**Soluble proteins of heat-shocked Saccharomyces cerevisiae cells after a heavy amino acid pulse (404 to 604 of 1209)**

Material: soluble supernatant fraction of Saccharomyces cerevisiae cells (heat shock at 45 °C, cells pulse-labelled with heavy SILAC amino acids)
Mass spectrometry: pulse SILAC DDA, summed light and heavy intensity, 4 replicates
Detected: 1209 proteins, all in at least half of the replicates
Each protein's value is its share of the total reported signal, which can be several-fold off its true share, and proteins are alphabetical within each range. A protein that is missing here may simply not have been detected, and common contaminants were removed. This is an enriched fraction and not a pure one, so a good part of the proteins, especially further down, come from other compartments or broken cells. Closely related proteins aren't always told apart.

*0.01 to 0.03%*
AAP1, Alanine/arginine aminopeptidase
ABF2, ARS-binding factor 2, mitochondrial
ABP1, Actin-binding protein
ADE17, Bifunctional purine biosynthesis protein ADE17
ADE2, Phosphoribosylaminoimidazole carboxylase
ADE4, Amidophosphoribosyltransferase
AHA1, Hsp90 co-chaperone AHA1
ALD4, Potassium-activated aldehyde dehydrogenase, mitochondrial
APT1, Adenine phosphoribosyltransferase 1
ARG5,6, Protein ARG5,6, mitochondrial
ARL1, ADP-ribosylation factor-like protein 1
ARO1, Pentafunctional AROM polypeptide
ARP2, Actin-related protein 2
ARX1, Probable metalloprotease ARX1
ASP1, L-asparaginase 1
ATP5, ATP synthase subunit 5, mitochondrial
BBC1, Myosin tail region-interacting protein MTI1
CAM1, Elongation factor 1-gamma 1
CBR1, NADH-cytochrome b5 reductase 1
CCS1, Superoxide dismutase 1 copper chaperone
CCT5, T-complex protein 1 subunit epsilon
CCT6, T-complex protein 1 subunit zeta
CCT7, T-complex protein 1 subunit eta
CDC12, Cell division control protein 12
CDC3, Cell division control protein 3
CHO2, Phosphatidylethanolamine N-methyltransferase
CIS3/PIR5/PIR3/…, Cell wall mannoprotein CIS3
CLC1, Clathrin light chain
COR1, Cytochrome b-c1 complex subunit 1, mitochondrial
CPR5, Peptidyl-prolyl cis-trans isomerase D
CRM1, Exportin-1
CRN1, Coronin-like protein
CUE5, Ubiquitin-binding protein CUE5
DBP5, ATP-dependent RNA helicase DBP5
DCS1, m7GpppX diphosphatase
DHH1, ATP-dependent RNA helicase DHH1
DLD1, D-lactate dehydrogenase [cytochrome] 1, mitochondrial
ECM33, Cell wall protein ECM33
EHT1, Medium-chain fatty acid ethyl ester synthase/esterase 2
ELO3, Fatty acid elongase 3
EMC1, ER membrane protein complex subunit 1
EMI2, Putative glucokinase-2
ERG11, Lanosterol 14-alpha demethylase CYP51
ERG9, Squalene synthase ERG9
ERV29, ER-derived vesicles protein ERV29
FOL2, GTP cyclohydrolase 1
FPR1, FK506-binding protein 1
FSH1, Family of serine hydrolases 1
FUM1, Fumarate hydratase, mitochondrial
FUR1, Uracil phosphoribosyltransferase
GAR1, H/ACA ribonucleoprotein complex subunit GAR1
GCD6, Translation initiation factor eIF2B subunit epsilon
GDA1, Guanosine-diphosphatase
GLC7, Serine/threonine-protein phosphatase PP1-2
GLO3, ADP-ribosylation factor GTPase-activating protein GLO3
GLR1, Glutathione reductase
GPD2, Glycerol-3-phosphate dehydrogenase [NAD(+)] 2, mitochondrial
GPP2, Glycerol-1-phosphate phosphohydrolase 2
GRE2, NADPH-dependent methylglyoxal reductase GRE2
GSH2, Glutathione synthetase GSH2
HAM1, Inosine triphosphate pyrophosphatase
HCR1, Eukaryotic translation initiation factor 3 subunit J
HHF1, Histone H4
HNT1, Adenosine 5'-monophosphoramidase HNT1
HRP1, Nuclear polyadenylated RNA-binding protein 4
HTA1/HTA2, Histone H2A.1
HYR1, Glutathione peroxidase-like peroxiredoxin HYR1
ILV6, Acetolactate synthase small subunit, mitochondrial
IMD2/IMD1, Inosine-5'-monophosphate dehydrogenase 2
IMD4, Inosine-5'-monophosphate dehydrogenase 4
IST2, Increased sodium tolerance protein 2
KES1, Oxysterol-binding protein homolog 4
KGD1, 2-oxoglutarate dehydrogenase, mitochondrial
KRE2, Glycolipid 2-alpha-mannosyltransferase
KTR1, Alpha-1,2 mannosyltransferase KTR1
LSC1, Succinate--CoA ligase [ADP-forming] subunit alpha, mitochondrial
LSC2, Succinate--CoA ligase [ADP-forming] subunit beta, mitochondrial
LYS12, Homoisocitrate dehydrogenase, mitochondrial
MAP2, Methionine aminopeptidase 2
MCK1, Protein kinase MCK1
MDH3, Malate dehydrogenase, peroxisomal
MDM38, Mitochondrial distribution and morphology protein 38
MIA40, Mitochondrial intermembrane space import and assembly protein 40
MIS1, C-1-tetrahydrofolate synthase, mitochondrial
MRH1/YRO2, Protein MRH1
MTC1, Maintenance of telomere capping protein 1
NAP1, Nucleosome assembly protein
NAT1, N-terminal acetyltransferase A complex subunit NAT1
NCP1, NADPH--cytochrome P450 reductase
NIF3, NGG1-interacting factor 3
NIP1, Eukaryotic translation initiation factor 3 subunit C
NMD3, 60S ribosomal export protein NMD3
NOP1, rRNA 2'-O-methyltransferase fibrillarin
NOP58, Nucleolar protein 58
NPT1, Nicotinate phosphoribosyltransferase
NSP1, Nucleoporin NSP1
NUP2, Nucleoporin NUP2
ODC2, Mitochondrial 2-oxodicarboxylate carrier 2
OLE1, Acyl-CoA desaturase 1
PAA1, Polyamine N-acetyltransferase 1
PAN1, Actin cytoskeleton-regulatory complex protein PAN1
PAN5, 2-dehydropantoate 2-reductase
PDX1, Pyruvate dehydrogenase complex protein X component, mitochondrial
PEP4, Saccharopepsin
PMT2, Dolichyl-phosphate-mannose--protein mannosyltransferase 2
PNC1, Nicotinamidase
PRE10, Probable proteasome subunit alpha type-7
PRE5, Proteasome subunit alpha type-6
PRE7, Proteasome subunit beta type-6
PRE8, Proteasome subunit alpha type-2
PRE9, Proteasome subunit alpha type-3
PRS3, Ribose-phosphate pyrophosphokinase 3
PTC2, Protein phosphatase 2C homolog 2
PUS7, Multisubstrate pseudouridine synthase 7
PUT2, Delta-1-pyrroline-5-carboxylate dehydrogenase, mitochondrial
PYK2, Pyruvate kinase 2
PYP1, Polyol phosphate phosphatase PYP1
RAD23, UV excision repair protein RAD23
RAS2, Ras-like protein 2
RBL2, Tubulin-specific chaperone A
RDI1, Rho GDP-dissociation inhibitor
RDL2, Thiosulfate sulfurtransferase RDL2, mitochondrial
RIB3, 3,4-dihydroxy-2-butanone 4-phosphate synthase
RIM1, Single-stranded DNA-binding protein RIM1, mitochondrial
RPA135, DNA-directed RNA polymerase I subunit RPA135
RPB2, DNA-directed RNA polymerase II subunit RPB2
RPG1, Eukaryotic translation initiation factor 3 subunit A
RPL8A, Large ribosomal subunit protein eL8A
RPN11, Ubiquitin carboxyl-terminal hydrolase RPN11
RPN3, 26S proteasome regulatory subunit RPN3
RPN6, 26S proteasome regulatory subunit RPN6
RPN7, 26S proteasome regulatory subunit RPN7
RPN8, 26S proteasome regulatory subunit RPN8
RPN9, 26S proteasome regulatory subunit RPN9
RPO21, DNA-directed RNA polymerase II subunit RPB1
RPP1B, Large ribosomal subunit protein P1B
RPT1, 26S proteasome regulatory subunit 7 homolog
RPT2, 26S proteasome regulatory subunit 4 homolog
RPT3, 26S proteasome regulatory subunit 6B homolog
RPT5, 26S proteasome regulatory subunit 6A
RPT6, 26S proteasome regulatory subunit 8 homolog
RTC3, Restriction of telomere capping protein 3
RVB1, RuvB-like protein 1
RVB2, RuvB-like protein 2
SCD6, Protein SCD6
SEC13, Protein transport protein SEC13
SEC17, Alpha-soluble NSF attachment protein
SEC21, Coatomer subunit gamma
SEC23, Protein transport protein SEC23
SEC24, Protein transport protein SEC24
SEC26, Coatomer subunit beta
SEC27, Coatomer subunit beta'
SEC7, ADP-ribosylation factor guanine nucleotide-exchange factor SEC7
SFM1, Protein arginine N-methyltransferase SFM1
SHB17, Sedoheptulose 1,7-bisphosphatase
SKP1, Suppressor of kinetochore protein 1
SOD1, Superoxide dismutase [Cu-Zn]
SPT5, Transcription elongation factor SPT5
SPT6, Transcription elongation factor SPT6
SSE2, Heat shock protein homolog SSE2
SSH1, Sec sixty-one protein homolog
SSS1, Protein transport protein SSS1
SSZ1, Ribosome-associated complex subunit SSZ1
STE24, CAAX prenyl protease 1
STO1, Nuclear cap-binding protein complex subunit 1
SUI2, Eukaryotic translation initiation factor 2 subunit alpha
SVF1, Ceramide-binding protein SVF1
SXM1, Importin beta SMX1
TCP1, T-complex protein 1 subunit alpha
TIM44, Mitochondrial import inner membrane translocase subunit TIM44
TIM50, Mitochondrial import inner membrane translocase subunit TIM50
TMA20, Translation machinery-associated protein 20
TMA22, Translation machinery-associated protein 22
TOM22, Mitochondrial import receptor subunit TOM22
TPD3, Protein phosphatase PP2A regulatory subunit A
TPM2, Tropomyosin-2
TPS2, Trehalose-phosphatase
TSL1, Trehalose synthase complex regulatory subunit TSL1
TUP1, General transcriptional corepressor TUP1
TVP18, Golgi apparatus membrane protein TVP18
URA1, Dihydroorotate dehydrogenase (fumarate)
URA4, Dihydroorotase
URA6, Uridylate kinase
VCX1, Vacuolar calcium ion transporter
VMA7, V-type proton ATPase subunit F
VMA8, V-type proton ATPase subunit D
WBP1, Dolichyl-diphosphooligosaccharide--protein glycosyltransferase subunit WBP1
WWM1, WW domain-containing protein WWM1
YBL087C, RPL23B SGDID:S000000919, Chr V from 396769-396810,397282-397653, Genome Release 64-2-1, Verified ORF, Ribosomal 60S subunit protein L23B
YBT1, ATP-dependent bile acid permease
YCP4, Flavoprotein-like protein YCP4
YGR054W, Eukaryotic translation initiation factor 2A
YHI9, Uncharacterized isomerase YHI9
YHM2, Citrate/oxoglutarate carrier protein
YLR179C, Uncharacterized protein YLR179C
YMR027W, Damage-control phosphatase YMR027W
YMR315W, Uncharacterized protein YMR315W
YNK1, Nucleoside diphosphate kinase
YNR021W, UPF0674 endoplasmic reticulum membrane protein YNR021W
YRB1, Ran-specific GTPase-activating protein 1
ZPR1, Zinc finger chaperone ZPR1